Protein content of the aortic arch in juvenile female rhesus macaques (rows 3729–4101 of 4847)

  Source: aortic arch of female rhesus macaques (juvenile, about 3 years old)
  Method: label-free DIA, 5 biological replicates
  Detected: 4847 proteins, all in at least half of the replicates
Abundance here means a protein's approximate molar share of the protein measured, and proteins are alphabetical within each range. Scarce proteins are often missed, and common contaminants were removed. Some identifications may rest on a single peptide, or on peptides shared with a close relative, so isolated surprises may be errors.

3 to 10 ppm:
gene or accession,protein
A0A1D5Q1L5,
A0A1D5Q211,
A0A1D5Q5U5,
A0A1D5Q6Q8,
A0A1D5Q938,
A0A1D5QEF8,
A0A1D5QGW3,
A0A1D5QHZ2,
A0A1D5QKS0,
A0A1D5QLY0,
A0A1D5QR76,
A0A1D5QTE5,
A0A1D5QUA2,
A0A1D5QUE9,
A0A1D5QV07,
A0A1D5QV72,
A0A1D5QW30,
A0A1D5QWG2,
A0A1D5QXU4,
A0A1D5R4I9,
A0A1D5R6B2,
A0A1D5R7Q3,
A0A1D5R942,
A0A1D5RB05,
A0A1D5RET4,
A0A1D5RFB4,
A0A1D5RG28,
A0A1D5RGR6,
A0A1Z2TI03,Immunglobulin light chain variable region
ABCF2,ATP binding cassette subfamily F member 2
ABCF3,ATP binding cassette subfamily F member 3
ABLIM2,Actin binding LIM protein family member 2
ABR,Active breakpoint cluster region-related protein
ACOT11,Acyl-CoA thioesterase 11
ACSL4,long-chain-fatty-acid--CoA ligase
ADCY6,Adenylate cyclase type 6
AGFG2,ArfGAP with FG repeats 2
AGPAT5,1-acyl-sn-glycerol-3-phosphate acyltransferase epsilon
AHCTF1,AT-hook containing transcription factor 1
AKAP13,A-kinase anchor protein 13
AKT3,non-specific serine/threonine protein kinase
ALCAM,CD166 antigen
ALG11,"GDP-Man:Man(3)GlcNAc(2)-PP-Dol alpha-1,2-mannosyltransferase"
AOX1,aldehyde oxidase
ARB2A,ARB2 cotranscriptional regulator A
ARHGAP18,Rho GTPase-activating protein 18
ARHGAP35,Rho GTPase-activating protein 35
ARHGEF28,Rho guanine nucleotide exchange factor 28
ARL5A,ADP ribosylation factor like GTPase 5A
ARRB1,Beta-arrestin-1
ASAP1,"ArfGAP with SH3 domain, ankyrin repeat and PH domain 1"
ASPSCR1,Tether containing UBX domain for GLUT4
ATG7,Ubiquitin-like modifier-activating enzyme ATG7
ATG9A,ATP-binding cassette sub-family B member 6
ATXN3,ubiquitinyl hydrolase 1
AXL,Tyrosine-protein kinase receptor UFO
BAG5,BAG family molecular chaperone regulator 5
BCAR1,Breast cancer anti-estrogen resistance protein 1
BMPR2,Bone morphogenetic protein receptor type-2
BOK,Bcl-2-related ovarian killer protein
BPHL,Biphenyl hydrolase like
BRCC3,Lys-63-specific deubiquitinase
CADM3,Cell adhesion molecule 3
CADPS,Calcium dependent secretion activator
CALU,Calumenin
CASKIN2,CASK interacting protein 2
CASQ2,Calsequestrin
CBL,E3 ubiquitin-protein ligase CBL
CD5L,CD5 molecule like
CD82,Tetraspanin
CDK5,Cyclin-dependent kinase 5
CEP170,Centrosomal protein of 170 kDa
CFDP1,Craniofacial development protein 1
CHD2,Chromodomain helicase DNA binding protein 2
CLASP2,CLIP-associating protein 1
CNBP,CCHC-type zinc finger nucleic acid binding protein
CNNM3,Metal transporter
CNOT3,CCR4-NOT transcription complex subunit 3
CNOT9,CCR4-NOT transcription complex subunit 9
CNTN3,Contactin 3
CNTNAP1,Contactin associated protein 1
COPS3,COP9 signalosome complex subunit 3
COQ3,"Ubiquinone biosynthesis O-methyltransferase, mitochondrial"
CORO7,Coronin
CRISP3,Cysteine rich secretory protein 3
CRYM,Ketimine reductase mu-crystallin
CTSA,Carboxypeptidase
CUL7,Cullin 7
DBR1,Lariat debranching enzyme
DCHS1,Protocadherin-16
DEGS1,Sphingolipid delta(4)-desaturase DES1
DFFA,DNA fragmentation factor subunit alpha
DHX29,ATP-dependent RNA helicase DHX29
DIP2B,Disco interacting B
DIS3L2,DIS3-like exonuclease 2
DNAJC9,DnaJ homolog subfamily C member 9
DOCK5,Dedicator of cytokinesis 5
DPP8,dipeptidyl-peptidase IV
DUSP22,JNK pathway associated phosphatase
EBNA1BP2,rRNA-processing protein EBP2
ECI2,Delta(3)-Delta(2)-enoyl-CoA isomerase
EDC4,Enhancer of mRNA-decapping protein 4
EEF1AKMT1,EEF1A lysine methyltransferase 1
EGK_00833,KN motif and ankyrin repeat domain-containing protein 4
EGK_01448,SRCR domain-containing protein
EGK_01890,Sulfhydryl oxidase
EGK_03515,Tyrosine--tRNA ligase
EGK_04326,GOLD domain-containing protein
EGK_04382,Ankyrin repeat and LEM domain-containing protein 2
EGK_05436,Exocyst complex component
EGK_06414,Small VCP/p97-interacting protein
EGK_06710,PHD-type domain-containing protein
EGK_07995,Esterase OVCA2
EGK_08321,Vitronectin
EGK_09527,Serine/threonine-protein phosphatase 4 regulatory subunit 1
EGK_11301,N-alpha-acetyltransferase 50
EGK_11933,Carboxylic ester hydrolase
EGK_12374,Polycystin-1
EGK_13952,Frizzled-1
EGK_15996,Cytochrome P450
EGK_16300,Coagulation factor XI
EGK_16655,DNA repair protein XRCC4
EGK_19349,Plectin
EGK_19361,Protein HGH1 homolog
EGK_19801,RUN and FYVE domain-containing protein 2
EGK_20188,Dihydropyrimidinase-related protein 4
EGK_20901,E3 ubiquitin-protein ligase XIAP
EGK_21210,SWI/SNF Subunit INI1 DNA binding domain-containing protein
EGK_21572,Di-N-acetylchitobiase
EHHADH,Peroxisomal bifunctional enzyme
ENPEP,Aminopeptidase
EPB41,Protein 4.1
EPHB4,Ephrin type-B receptor 4
ERLEC1,Endoplasmic reticulum lectin
ERN1,Serine/threonine-protein kinase/endoribonuclease IRE1
EXOSC4,Exosome complex component RRP41
F13B,Coagulation factor XIII B chain
F6PJ36,
F6PWV4,
F6QES9,
F6R8Q0,
F6REZ4,
F6RG55,
F6RTE2,
F6SXF3,
F6TZY6,
F6V265,
F6V332,
F6V3D8,
F6WIE8,
F6WRT6,
F6ZDE9,
F7A9S3,
F7B2W8,
F7BXC4,
F7BYD2,
F7C8E8,
F7DY68,
F7EJ81,
F7F0B5,Angiomotin-like protein 2
F7FF32,
F7GAS4,
F7GGT6,
F7GHV7,
F7GKC7,
F7GMQ6,
F7GTZ5,
F7GVM8,
F7H814,
F7HC82,
F7HEY9,
F7HH24,
F7HKB4,
FAM120B,Constitutive coactivator of peroxisome proliferator-activated receptor gamma
FAM177A1,Family with sequence similarity 177 member A1
FAM210A,Protein FAM210A
FBXL8,F-box/LRR-repeat protein 8
FBXO3,F-box only protein 3
FBXO30,F-box only protein 30
FHL2,Four and a half LIM domains 2
FNDC3A,Fibronectin type-III domain-containing protein 3A
G3BP2,Ras GTPase-activating protein-binding protein 2
G7MJ16,
G7MS36,
G7N104,
GAK,Cyclin-G-associated kinase
GCHFR,GTP cyclohydrolase 1 feedback regulatory protein
GDAP2,Ganglioside-induced differentiation-associated protein 2
GDPGP1,GDP-D-glucose phosphorylase 1
GFM1,"Elongation factor G, mitochondrial"
GIT1,GIT ArfGAP 1
GLRX5,"Glutaredoxin-related protein 5, mitochondrial"
GNPNAT1,Glucosamine 6-phosphate N-acetyltransferase
GOLT1B,Golgi transport 1B
GREM2,Gremlin
GRSF1,G-rich sequence factor 1
GTPBP1,GTP-binding protein 1
H9H2S9,Ig-like domain-containing protein
HAT1,Histone acetyltransferase type B catalytic subunit
HERC4,Probable E3 ubiquitin-protein ligase HERC4
HLA-DRB1,"Major histocompatibility complex, class II, DR beta 1"
HMCN1,Hemicentin-1
HSP90AA1,Heat shock protein HSP 90-alpha isoform 2
IFI44,Interferon-induced protein 44
IKBKG,NF-kappa-B essential modulator
IRF2BP1,Interferon regulatory factor 2-binding protein 1
ITGA2B,Integrin alpha-IIb
ITPRID2,ITPR interacting domain containing 2
IVNS1ABP,Influenza virus NS1A binding protein
IWS1,Protein IWS1 homolog
JUN,Transcription factor Jun
KALRN,Kalirin
KDM1A,Lysine-specific histone demethylase
KIAA0930,KIAA0930
KLHDC4,Kelch domain-containing protein 4 isoform 1
LEMD3,Inner nuclear membrane protein Man1
LOC722485,Aldo-keto reductase family 1 member C8
LRBA,Lipopolysaccharide-responsive and beige-like anchor protein
LRCH1,Leucine rich repeats and calponin homology domain containing 1
LRRC8A,Volume-regulated anion channel subunit LRRC8A
LZTS1,Leucine zipper tumor suppressor 1
MAP3K5,mitogen-activated protein kinase kinase kinase
MAP3K7,Mitogen-activated protein kinase kinase kinase 7
MBL2,Mannose-binding protein C
MBLAC2,Acyl-coenzyme A thioesterase MBLAC2
MFF,Mitochondrial fission factor
MGAT2,"Alpha-1,6-mannosyl-glycoprotein 2-beta-N-acetylglucosaminyltransferase"
MIPOL1,Mirror-image polydactyly 1
MPRIP,Myosin phosphatase Rho-interacting protein
MRE11,Double-strand break repair protein
MRPL18,Large ribosomal subunit protein uL18m
MRPL28,Large ribosomal subunit protein bL28m
MRPL37,Large ribosomal subunit protein mL37
MRPL44,Large ribosomal subunit protein mL44
MRPS28,Mitochondrial ribosomal protein S28
MTM1,Myotubularin
MTMR1,"phosphatidylinositol-3,5-bisphosphate 3-phosphatase"
MX1,Interferon-induced GTP-binding protein Mx1
MYO1B,Unconventional myosin-Ib
NDUFAF3,NADH dehydrogenase [ubiquinone] 1 alpha subcomplex assembly factor 3
NEFL,Neurofilament light polypeptide
NEU1,Sialidase-1
NME7,NME/NM23 family member 7
NOTCH3,Neurogenic locus notch homolog protein 3
NRAS,small monomeric GTPase
NTMT1,N-terminal Xaa-Pro-Lys N-methyltransferase 1
NTNG1,Netrin G1
NTPCR,Cancer-related nucleoside-triphosphatase
NUB1,NEDD8 ultimate buster 1
NUBP2,Cytosolic Fe-S cluster assembly factor NUBP2
NUDT12,NAD-capped RNA hydrolase NUDT12
OLFML2B,Olfactomedin like 2B
OSBPL11,Oxysterol-binding protein
OSBPL9,Oxysterol-binding protein
PAAF1,Proteasomal ATPase-associated factor 1
PARS2,"Probable proline--tRNA ligase, mitochondrial"
PCDH1,Protocadherin 1
PCID2,PCI domain-containing protein 2
PDE4A,Phosphodiesterase
PDS5A,PDS5 cohesin associated factor A
PDXP,Chronophin
PDZD8,PDZ domain-containing protein 8
PELP1,"Proline, glutamate and leucine rich protein 1"
PKP4,Plakophilin 4
PLEK,Pleckstrin
PLEKHA5,Pleckstrin homology domain containing A5
PMPCA,Mitochondrial-processing peptidase subunit alpha
POLR2K,"DNA-directed RNA polymerases I, II, and III subunit RPABC4"
PON2,Paraoxonase
PPIE,Peptidyl-prolyl cis-trans isomerase E
PREX1,"Phosphatidylinositol 3,4,5-trisphosphate-dependent Rac exchanger 1 protein"
PRKAR2B,Protein kinase cAMP-dependent type II regulatory subunit beta
PRKCB,Protein kinase C
PRKD1,Serine/threonine-protein kinase
PRRC2C,Proline rich coiled-coil 2C
PSAT1,Phosphoserine aminotransferase
PSMD10,26S proteasome non-ATPase regulatory subunit 10
PTP4A2,protein-tyrosine-phosphatase
RABGAP1L,Rab GTPase-activating protein 1-like
RAC2,small monomeric GTPase
RBKS,Ribokinase
RELCH,RAB11-binding protein RELCH
RIPK1,Receptor-interacting serine/threonine-protein kinase 1
RMC1,Regulator of MON1-CCZ1 complex
RMND1,Required for meiotic nuclear division 1 homolog
RNF25,Ring finger protein 25
RPS6KA4,non-specific serine/threonine protein kinase
RTN4IP1,"NAD(P)H oxidoreductase RTN4IP1, mitochondrial"
S100A8,Protein S100
SARS2,"Serine--tRNA ligase, mitochondrial"
SAT2,Spermidine/spermine N1-acetyltransferase family member 2
SBF2,SET binding factor 2
SCOC,Short coiled-coil protein
SDF2L1,SDF2L1
SDF4,45 kDa calcium-binding protein
SEH1L,Nucleoporin SEH1
SELENOF,Selenoprotein F
SEMA3B,Semaphorin-3B
SERINC1,Serine incorporator 1
SERPINB8,Serpin B8 isoform a
SETD3,protein-histidine N-methyltransferase
SIN3A,Paired amphipathic helix protein Sin3a
SKIC3,Superkiller complex protein 3
SLC11A1,protein-serine/threonine phosphatase
SLC15A4,Solute carrier family 15 member 4
SLC16A3,Solute carrier family 16 member 3
SLC9A6,Sodium/hydrogen exchanger
SLC9A9,Sodium/hydrogen exchanger
SMARCA5,"SWI/SNF related, matrix associated, actin dependent regulator of chromatin, subfamily a, member 5"
SNF8,Vacuolar-sorting protein SNF8
SPTLC1,Serine palmitoyltransferase 1
SRRM1,Serine and arginine repetitive matrix 1
STAM2,Signal transducing adaptor molecule 2
STARD9,StAR-related lipid transfer protein 9
STK38,non-specific serine/threonine protein kinase
STX5,Syntaxin-5
SULF2,Arylsulfatase
TAF5,Transcription initiation factor TFIID subunit 5
TAP2,Antigen peptide transporter 2
TBC1D5,TBC1 domain family member 5
TCN2,Transcobalamin-2
TEX10,Testis expressed 10
TFCP2,Transcription factor CP2
TFRC,Transferrin receptor protein 1
TGFB1,Transforming growth factor beta
TGFB2,Transforming growth factor beta
TGFBRAP1,Transforming growth factor beta receptor associated protein 1
THOC6,THO complex subunit 6
TIA1,TIA1 cytotoxic granule associated RNA binding protein
TIMM44,Mitochondrial import inner membrane translocase subunit TIM44
TJAP1,Tight junction associated protein 1
TMCO4,Transmembrane and coiled-coil domains 4
TNFAIP2,Tumor necrosis factor alpha-induced protein 2
TP53BP2,Tumor protein p53 binding protein 2
TRAF1,TNF receptor-associated factor
TRAPPC5,Trafficking protein particle complex subunit 5
TRMT1,tRNA (guanine(26)-N(2))-dimethyltransferase
TTC39B,Tetratricopeptide repeat protein 39B
TUBGCP2,Gamma-tubulin complex component
TXN2,"Thioredoxin, mitochondrial"
UBAC1,UBA domain containing 1
UBE2Q1,E2 ubiquitin-conjugating enzyme
UBE3C,Ubiquitin-protein ligase E3C
UCHL3,Ubiquitin carboxyl-terminal hydrolase
UCK1,Uridine-cytidine kinase
USP11,ubiquitinyl hydrolase 1
VAC14,Protein VAC14 homolog
VKORC1L1,vitamin-K-epoxide reductase (warfarin-sensitive)
VPS37B,VPS37B subunit of ESCRT-I
VPS8,Vacuolar protein sorting-associated protein 8 homolog
WIPF2,WAS/WASL-interacting protein family member 2
WIPI2,WD repeat domain phosphoinositide-interacting protein 2
XPOT,Exportin-T
XRCC1,X-ray repair cross complementing 1
YTHDF1,YTH domain-containing family protein
YY1,YY1 transcription factor
ZNF22,Zinc finger protein 22
ZNFX1,Zinc finger NFX1-type containing 1
ZNRD2,Sjoegren syndrome/scleroderma autoantigen 1

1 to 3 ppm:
id,protein
A0A1D5QE29,Beta-nerve growth factor
A0A1D5RFZ9,
AGAP3,"ArfGAP with GTPase domain, ankyrin repeat and PH domain 3"
ATXN10,Ataxin-10
CCL16,C-C motif chemokine
EGK_14547,Testicular H1 histone
EGK_17836,CREB-regulated transcription coactivator 3
HK3,Hexokinase-3
LOC717595,Metaxin-1
PCSK5,Proprotein convertase subtilisin/kexin type 5
PRPF4,U4/U6 small nuclear ribonucleoprotein Prp4
PSMB8,Proteasome subunit beta
TBC1D25,TBC1 domain family member 25
THOC2,THO complex subunit 2